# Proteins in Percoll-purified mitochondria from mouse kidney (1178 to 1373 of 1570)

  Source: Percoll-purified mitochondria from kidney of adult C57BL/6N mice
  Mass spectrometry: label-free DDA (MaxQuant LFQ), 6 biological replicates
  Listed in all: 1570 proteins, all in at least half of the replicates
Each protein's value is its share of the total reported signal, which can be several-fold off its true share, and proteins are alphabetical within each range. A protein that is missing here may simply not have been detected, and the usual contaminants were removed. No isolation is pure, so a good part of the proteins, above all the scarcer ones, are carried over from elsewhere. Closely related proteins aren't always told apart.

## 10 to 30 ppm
Annexin A2 (Anxa2): annotated in: secreted and extracellular space; Actin-related protein 2/3 complex subunit 4 (Arpc4): annotated in: cytoplasm and cytoskeleton; Sodium/potassium-transporting ATPase subunit alpha-4 (Atp1a4): annotated in: cell membrane; Chloride intracellular channel protein 1 (Clic1): annotated in: nucleus and cytoplasm; Cytochrome c oxidase assembly factor 5 (Coa5); Protein CREG1 (Creg1): annotated in: secreted; DnaJ homolog subfamily A member 1 (Dnaja1): annotated in: membrane and cytoplasm; Dipeptidyl peptidase 4 (Dpp4): annotated in: secreted and cell membrane; Elongation factor 1-delta (Eef1d): annotated in: nucleus; Fatty acid-binding protein 5 (Fabp5): annotated in: cytoplasm and nucleus; Protein FAM210B, mitochondrial (Fam210b): annotated in: mitochondrion.
Peptidyl-prolyl cis-trans isomerase FKBP2 (Fkbp2): annotated in: endoplasmic reticulum; Gamma-aminobutyric acid receptor subunit alpha-1 (Gabra1): annotated in: postsynaptic cell membrane and cell membrane; Golgi apparatus protein 1 (Glg1): annotated in: cell membrane and Golgi; Glutathione S-transferase theta-2 (Gstt2): annotated in: cytoplasm and cytosol; 5-taurinomethyluridine-[tRNA] synthase subunit GTPB3, mitochondrial (Gtpbp3): annotated in: mitochondrion; Estradiol 17-beta-dehydrogenase 11 (Hsd17b11): annotated in: endoplasmic reticulum and lipid droplet; LYR motif-containing protein 9 (Lyrm9); Mesencephalic astrocyte-derived neurotrophic factor (Manf): annotated in: secreted and endoplasmic reticulum; 55 kDa erythrocyte membrane protein (Mpp1): annotated in: cell membrane and cell projection; 5-taurinomethyluridine-[tRNA] synthase subunit MTO1, mitochondrial (Mto1): annotated in: mitochondrion; Major urinary protein 5 (Mup8).
NHL repeat-containing protein 3 (Nhlrc3); Nitric oxide-associated protein 1 (Noa1): annotated in: mitochondrion; 2',5'-phosphodiesterase 12 (Pde12): annotated in: mitochondrion; Peroxisomal membrane protein 11B (Pex11b): annotated in: peroxisome; Peptidyl-prolyl cis-trans isomerase C (Ppic): annotated in: cytoplasm; Pentatricopeptide repeat-containing protein 2, mitochondrial (Ptcd2): annotated in: mitochondrion; Retinol dehydrogenase 7 (Rdh7): annotated in: microsome and endoplasmic reticulum; Renin-2 (Ren2/Ren1): annotated in: secreted; Large ribosomal subunit protein uL13 (Rpl13a): annotated in: cytoplasm; Large ribosomal subunit protein eL14 (Rpl14): annotated in: cytoplasm; Large ribosomal subunit protein eL20 (Rpl18a): annotated in: cytoplasm.
Large ribosomal subunit protein eL24 (Rpl24): annotated in: cytoplasm; Reticulon-3 (Rtn3): annotated in: endoplasmic reticulum and Golgi; Solute carrier family 25 member 32 (Slc25a32): annotated in: mitochondrion; Slc35a4; Mitochondrial import inner membrane translocase subunit Tim17-A (Timm17a): annotated in: mitochondrion; Transmembrane protein 205 (Tmem205): annotated in: membrane; Transmembrane protein 223 (Tmem223): annotated in: mitochondrion; Thioredoxin domain-containing protein 17 (Txndc17): annotated in: cytoplasm; Peroxisomal leader peptide-processing protease (Tysnd1): annotated in: peroxisome; Pantetheinase (Vnn1): annotated in: cell membrane; Vesicle transport through interaction with t-SNAREs homolog 1B (Vti1b): annotated in: early endosome membrane and late endosome membrane.
Xylulose kinase (Xylb).

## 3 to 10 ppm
ATP-binding cassette sub-family B member 6 (Abcb6): annotated in: cell membrane and mitochondrion; Broad substrate specificity ATP-binding cassette transporter ABCG2 (Abcg2): annotated in: cell membrane and apical cell membrane; Phospholipase ABHD3 (Abhd3): annotated in: membrane; Acyl-coenzyme A amino acid N-acyltransferase 2 (Acnat2): annotated in: peroxisome; Acyl-coenzyme A thioesterase 1 (Acot1): annotated in: cytoplasm and cytosol; Lysosomal acid phosphatase (Acp2): annotated in: lysosome; Uncharacterized aarF domain-containing protein kinase 2 (Adck2): annotated in: mitochondrion and membrane; Alcohol dehydrogenase 1 (Adh1): annotated in: cytoplasm; Alcohol dehydrogenase class-3 (Adh5): annotated in: cytoplasm; ADP-ribosylhydrolase ARH3 (Adprs): annotated in: nucleus and cytoplasm; 1-acyl-sn-glycerol-3-phosphate acyltransferase gamma (Agpat3): annotated in: endoplasmic reticulum and nucleus; AHNAK nucleoprotein (Ahnak); Aminoacyl tRNA synthase complex-interacting multifunctional protein 1 (Aimp1): annotated in: nucleus and cytoplasm; Delta-1-pyrroline-5-carboxylate synthase (Aldh18a1): annotated in: mitochondrion; 2-aminomuconic semialdehyde dehydrogenase (Aldh8a1): annotated in: cytoplasm; Adenine nucleotide translocase lysine N-methyltransferase (Antkmt): annotated in: mitochondrion; Acyloxyacyl hydrolase (Aoah): annotated in: secreted and cytoplasmic vesicle; Apolipoprotein C-I (Apoc1): annotated in: secreted; ADP-ribosylation factor 1 (Arf1/Arf3/Arf2): annotated in: Golgi and synapse; ADP-ribosylation factor-like protein 6 (Arl6): annotated in: cell projection and cilium membrane; ADP-ribosylation factor-like protein 6-interacting protein 1 (Arl6ip1): annotated in: endomembrane system and endoplasmic reticulum; Aspartyl/asparaginyl beta-hydroxylase (Asph): annotated in: endoplasmic reticulum and sarcoplasmic reticulum membrane; ATP synthase subunit C lysine N-methyltransferase (Atpsckmt): annotated in: mitochondrion; Bcl-2 homologous antagonist/killer (Bak1): annotated in: mitochondrion; Carotenoid-cleaving dioxygenase, mitochondrial (Bco2): annotated in: mitochondrion; Complement C3 (C3): annotated in: secreted and cell surface; Carbonyl reductase [NADPH] 2 (Cbr2): annotated in: mitochondrion; PAT complex subunit CCDC47 (Ccdc47): annotated in: endoplasmic reticulum and rough endoplasmic reticulum membrane; T-complex protein 1 subunit zeta (Cct6a): annotated in: cytoplasm.
T-complex protein 1 subunit theta (Cct8): annotated in: cytoplasm and cytoskeleton; Coiled-coil-helix-coiled-coil-helix domain-containing protein 2 (Chchd2): annotated in: nucleus and mitochondrion; Coiled-coil-helix-coiled-coil-helix domain-containing protein 5 (Chchd5): annotated in: mitochondrion; Charged multivesicular body protein 1a (Chmp1a): annotated in: cytoplasm and endosome membrane; Chloride intracellular channel protein 4 (Clic4): annotated in: cytoplasm and cytoskeleton; Putative lipid scramblase CLPTM1 (Clptm1): annotated in: membrane; Cx9C motif-containing protein 4 (Cmc4): annotated in: mitochondrion; UMP-CMP kinase 2, mitochondrial (Cmpk2): annotated in: mitochondrion; Cytosolic non-specific dipeptidase (Cndp2): annotated in: cytoplasm; Cardiolipin synthase (CMP-forming) (Crls1): annotated in: mitochondrion; Catenin alpha-1 (Ctnna1): annotated in: cytoplasm and cytoskeleton; Cathepsin F (Ctsf): annotated in: lysosome; Cathepsin S (Ctss): annotated in: lysosome and secreted; 1,25-dihydroxyvitamin D(3) 24-hydroxylase, mitochondrial (Cyp24a1): annotated in: mitochondrion; D-2-hydroxyglutarate dehydrogenase, mitochondrial (D2hgdh): annotated in: mitochondrion; Dolichyl-diphosphooligosaccharide--protein glycosyltransferase subunit DAD1 (Dad1): annotated in: endoplasmic reticulum; L-xylulose reductase (Dcxr): annotated in: membrane and apical cell membrane; ATP-dependent RNA helicase DDX3X (Ddx3x/D1Pas1): annotated in: cell membrane and nucleus; Dihydrofolate reductase (Dhfr): annotated in: mitochondrion and cytoplasm; Distal membrane-arm assembly complex protein 2 (Dmac2): annotated in: mitochondrion; DnaJ homolog subfamily A member 2 (Dnaja2): annotated in: membrane; D-aminoacyl-tRNA deacylase 1 (Dtd1): annotated in: nucleus and cytoplasm; Cytoplasmic dynein 1 intermediate chain 2 (Dync1i2): annotated in: cytoplasm and cytoskeleton; Eukaryotic initiation factor 4A-I (Eif4a1): annotated in: cytoplasm and perinuclear region; ER membrane protein complex subunit 8 (Emc8): annotated in: endoplasmic reticulum; Epoxide hydrolase 1 (Ephx1): annotated in: microsome membrane and endoplasmic reticulum; GTPase Era, mitochondrial (Eral1): annotated in: mitochondrion; Fatty acid-binding protein, heart (Fabp3): annotated in: cytoplasm; Filamin-B (Flnb): annotated in: cytoplasm and cell cortex.
FUN14 domain-containing protein 1 (Fundc1): annotated in: mitochondrion; Glucose-6-phosphatase catalytic subunit 1 (G6pc1): annotated in: endoplasmic reticulum; Beta-galactosidase-1-like protein (Glb1l): annotated in: secreted; Guanine nucleotide-binding protein G(I)/G(S)/G(T) subunit beta-2 (Gnb2): annotated in: cytoplasm and perinuclear region; 3-hydroxyanthranilate 3,4-dioxygenase (Haao): annotated in: cytoplasm and cytosol; Homogentisate 1,2-dioxygenase (Hgd); Adenosine 5'-monophosphoramidase HINT3 (Hint3): annotated in: cytoplasm and nucleus; High mobility group protein B1 (Hmgb1): annotated in: nucleus and cytoplasm; Heme oxygenase 2 (Hmox2): annotated in: microsome membrane and endoplasmic reticulum; Heterogeneous nuclear ribonucleoprotein K (Hnrnpk): annotated in: cytoplasm and nucleus; Hemopexin (Hpx): annotated in: secreted; 11-beta-hydroxysteroid dehydrogenase type 2 (Hsd11b2): annotated in: microsome and endoplasmic reticulum; Insulin-like growth factor-binding protein 4 (Igfbp4): annotated in: secreted; IST1 homolog (Ist1): annotated in: cytoplasmic vesicle and cytoplasm; Ketohexokinase (Khk); Keratin, type II cytoskeletal 8 (Krt8): annotated in: cytoplasm and nucleus; Ragulator complex protein LAMTOR2 (Lamtor2): annotated in: late endosome membrane and lysosome; Galectin-1 (Lgals1): annotated in: secreted and extracellular space; Galectin-3-binding protein (Lgals3bp): annotated in: secreted and extracellular space; NADP-dependent malic enzyme (Me1): annotated in: cytoplasm; Methionine aminopeptidase 1D, mitochondrial (Metap1d): annotated in: mitochondrion; Calcium uptake protein 2, mitochondrial (Micu2): annotated in: mitochondrion; Neprilysin (Mme): annotated in: cell membrane; rRNA methyltransferase 2, mitochondrial (Mrm2): annotated in: mitochondrion; Large ribosomal subunit protein mL51 (Mrpl51): annotated in: mitochondrion; Large ribosomal subunit protein mL52 (Mrpl52): annotated in: mitochondrion; ATP synthase F(0) complex subunit a (Mtatp6): annotated in: mitochondrion; Methionyl-tRNA formyltransferase, mitochondrial (Mtfmt): annotated in: mitochondrion; Mitochondrial fission regulator 1 (Mtfr1): annotated in: mitochondrion.
Mitochondrial translation release factor in rescue (Mtrfr): annotated in: mitochondrion; N-acetyltransferase 8F1 (Nat8f1): annotated in: membrane; Sterol-4-alpha-carboxylate 3-dehydrogenase, decarboxylating (Nsdhl): annotated in: endoplasmic reticulum and lipid droplet; P2X purinoceptor 4 (P2rx4): annotated in: cell membrane and lysosome; Polyadenylate-binding protein 1 (Pabpc1): annotated in: cytoplasm and stress granule; Phosphoenolpyruvate carboxykinase, cytosolic [GTP] (Pck1): annotated in: cytoplasm and cytosol; Prenylcysteine oxidase 1 (Pcyox1): annotated in: lysosome; Protein PET117 homolog, mitochondrial (Pet117): annotated in: mitochondrion; Phosphoglycerate mutase 2 (Pgam2); 6-phosphogluconolactonase (Pgls): annotated in: cytoplasm; CDP-diacylglycerol--glycerol-3-phosphate 3-phosphatidyltransferase, mitochondrial (Pgs1): annotated in: mitochondrion; DNA polymerase subunit gamma-1 (Polg): annotated in: mitochondrion; DNA-directed RNA polymerase, mitochondrial (Polrmt): annotated in: mitochondrion; Protein phosphatase Mn(2+)-dependent 1K (Ppm1k): annotated in: mitochondrion; Lysosomal thioesterase PPT2 (Ppt2): annotated in: lysosome; Peroxiredoxin-4 (Prdx4): annotated in: cytoplasm and endoplasmic reticulum; Prostaglandin-H2 D-isomerase (Ptgds): annotated in: rough endoplasmic reticulum and nucleus; Parathymosin (Ptms); Pseudouridylate synthase 1 homolog (Pus1): annotated in: nucleus and cytoplasm; Glutaredoxin-like protein C5orf63 homolog (Q9CWB7); Ras-related protein Rab-9A (Rab9a): annotated in: cell membrane and endoplasmic reticulum; Ras-related protein Ral-B (Ralb): annotated in: cell membrane and midbody; RCC1-like G exchanging factor-like protein (Rcc1l): annotated in: mitochondrion; All-trans-retinol 13,14-reductase (Retsat): annotated in: endoplasmic reticulum; Rho-related GTP-binding protein RhoG (Rhog): annotated in: cell membrane; Ribose-5-phosphate isomerase (Rpia); Large ribosomal subunit protein uL16 (Rpl10/Rpl10l): annotated in: cytoplasm; Large ribosomal subunit protein eL27 (Rpl27): annotated in: cytoplasm and cytosol; Large ribosomal subunit protein uL15 (Rpl27a): annotated in: cytoplasm.
Large ribosomal subunit protein eL32 (Rpl32): annotated in: cytoplasm; Small ribosomal subunit protein uS17 (Rps11): annotated in: cytoplasm and nucleus; Small ribosomal subunit protein uS15 (Rps13): annotated in: cytoplasm and nucleus; Small ribosomal subunit protein eS4 (Rps4x): annotated in: cytoplasm and nucleus; Succinate dehydrogenase assembly factor 3, mitochondrial (Sdhaf3): annotated in: mitochondrion; Vesicle-trafficking protein SEC22b (Sec22b): annotated in: endoplasmic reticulum and Golgi; Translocation protein SEC62 (Sec62): annotated in: endoplasmic reticulum; Serine protease inhibitor A3K (Serpina3k): annotated in: secreted; Pigment epithelium-derived factor (Serpinf1): annotated in: secreted and melanosome; NAD-dependent protein lipoamidase sirtuin-4, mitochondrial (Sirt4): annotated in: mitochondrion; Solute carrier family 22 member 6 (Slc22a6): annotated in: basolateral cell membrane and basal cell membrane; Kidney mitochondrial carrier protein 1 (Slc25a30): annotated in: mitochondrion; Mitochondrial glutathione transporter SLC25A40 (Slc25a40): annotated in: mitochondrion; Solute carrier family 25 member 44 (Slc25a44): annotated in: mitochondrion; Equilibrative nucleoside transporter 3 (Slc29a3): annotated in: lysosome and late endosome membrane; Sarcolemmal membrane-associated protein (Slmap): annotated in: cell membrane and sarcolemma; Signal peptidase complex subunit 2 (Spcs2): annotated in: endoplasmic reticulum; Sorcin (Sri): annotated in: cytoplasm and sarcoplasmic reticulum membrane; StAR-related lipid transfer protein 7, mitochondrial (Stard7): annotated in: mitochondrion; Dolichyl-diphosphooligosaccharide--protein glycosyltransferase subunit STT3B (Stt3b): annotated in: endoplasmic reticulum; Dimethyladenosine transferase 1, mitochondrial (Tfb1m): annotated in: mitochondrion; Dimethyladenosine transferase 2, mitochondrial (Tfb2m): annotated in: mitochondrion; Transmembrane 9 superfamily member 2 (Tm9sf2): annotated in: endosome membrane and Golgi; Voltage-gated monoatomic cation channel TMEM109 (Tmem109): annotated in: nucleus and endoplasmic reticulum; Endosomal/lysosomal proton channel TMEM175 (Tmem175): annotated in: endosome membrane and lysosome; Thioredoxin-related transmembrane protein 1 (Tmx1): annotated in: endoplasmic reticulum and mitochondrion; Thioredoxin-related transmembrane protein 2 (Tmx2): annotated in: endoplasmic reticulum and mitochondrion; Mitochondrial import receptor subunit TOM40B (Tomm40l): annotated in: mitochondrion; Ubiquitin-conjugating enzyme E2 N (Ube2n): annotated in: nucleus and cytoplasm.
UBX domain-containing protein 4 (Ubxn4): annotated in: endoplasmic reticulum and nucleus; UDP-glucose:glycoprotein glucosyltransferase 1 (Uggt1): annotated in: endoplasmic reticulum; Ubiquitin carboxyl-terminal hydrolase 30 (Usp30): annotated in: mitochondrion; Intermembrane lipid transfer protein VPS13A (Vps13a): annotated in: mitochondrion and endoplasmic reticulum; 14-3-3 protein theta (Ywhaq): annotated in: cytoplasm; CAAX prenyl protease 1 homolog (Zmpste24): annotated in: endoplasmic reticulum and nucleus.